**Rattus norvegicus Golga5, Golgin subfamily A member 5**

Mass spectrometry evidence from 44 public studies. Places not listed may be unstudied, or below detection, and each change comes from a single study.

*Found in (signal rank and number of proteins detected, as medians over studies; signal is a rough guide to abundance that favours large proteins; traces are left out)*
* spermatocytes; no. 800 of 4300 (1 study)
* spermatids; no. 820 of 4200 (1 study)
* neurointermediate lobe of pituitary; no. 1500 of 7400 (2 studies, 1300 to 1700)
* prostate; no. 1100 of 3900 (1 study)
* INS-1 832/13 cells; no. 1100 of 3200 (1 study)
* submandibular gland; no. 1500 of 4700 (1 study)
* heart primordium; no. 1900 of 7200 (1 study)
* Sertoli cells; no. 1500 of 4400 (1 study)
* primitive heart tube; no. 2000 of 7100 (1 study)
* cardiomyocytes; no. 1600 of 4700 (2 studies, 1600 to 1700)
* kidney; no. 1900 of 6200 (4 studies, 910 to 2600)
* INS-1E cells; no. 2900 of 10000 (1 study)
* spinal cord; no. 2300 of 6200 (3 studies, 330 to 3600)
* heart; no. 2400 of 6500 (2 studies, 1600 to 3100)
* liver; no. 1800 of 3600 (8 studies, middle half 1700 to 2500)
* kidney tubules; no. 2400 of 5900 (1 study)
* right atrium; no. 2500 of 5700 (1 study)
* R28 cells; no. 2200 of 4200 (1 study)
* NR8383 cells; no. 2600 of 6000 (1 study)
* atrial cardiomyocytes; no. 2300 of 4400 (1 study)
* left atrium; no. 2600 of 5600 (1 study)
* left ventricle; no. 2700 of 5400 (1 study)
* testis; no. 2000 of 2900 (3 studies, 1300 to 2200)
* RCS cells; no. 2200 of 3400 (1 study)
* lateral septum; no. 2300 of 3800 (1 study)
* hippocampus; no. 3400 of 8000 (3 studies, 3200 to 5100)
* right ventricle; no. 2900 of 5300 (1 study)
* glomerulus; no. 3200 of 6200 (1 study)
* cortical neurons; no. 2800 of 4700 (1 study)
* bone marrow mesenchymal stromal cells; no. 3500 of 7300 (1 study)
* lung; no. 3600 of 7600 (2 studies, 2600 to 4600)
* trigeminal ganglion; no. 2900 of 4800 (1 study)
* frontal cortex; no. 3600 of 6700 (1 study)
* cultured neuronal cells; no. 3500 of 6300 (1 study)
* INS-1 cells; no. 3300 of 5000 (1 study)
* cerebellum molecular layer; no. 3500 of 5100 (1 study)

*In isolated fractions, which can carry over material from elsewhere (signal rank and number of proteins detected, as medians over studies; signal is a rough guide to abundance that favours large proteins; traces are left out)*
* L6 myoblasts, membranes; no. 530 of 6200 (1 study)
* right ventricle, mitochondria; no. 620 of 2500 (1 study)
* INS-1E cells, membranes; no. 1700 of 9300 (1 study)

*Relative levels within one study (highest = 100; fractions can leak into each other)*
* fractions of INS-1E cells: membranes 100, whole 54, nucleus 19, cytoplasm 2

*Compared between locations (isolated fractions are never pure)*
* cytoplasm vs total lysate [Rattus norvegicus INS-1E cells]: 30x lower (n=3)
* membrane fraction vs total lysate [Rattus norvegicus INS-1E cells]: 1.5x higher (n=3)
* nucleus vs total lysate [Rattus norvegicus INS-1E cells]: 2.9x lower (n=3)